DG 18:0_20:0

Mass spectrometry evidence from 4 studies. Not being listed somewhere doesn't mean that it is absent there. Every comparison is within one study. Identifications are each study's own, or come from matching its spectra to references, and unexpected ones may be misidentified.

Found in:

- A375 cells (Homo sapiens) [1 study]
- MIA PaCa-2 cells (Homo sapiens) [1 study]
- liver (Mus musculus) [1 study]
- liver tumor (Mus musculus) [1 study]

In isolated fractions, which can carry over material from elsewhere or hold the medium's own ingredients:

- SH-SY5Y cells, endolysosomes (Homo sapiens) [1 study]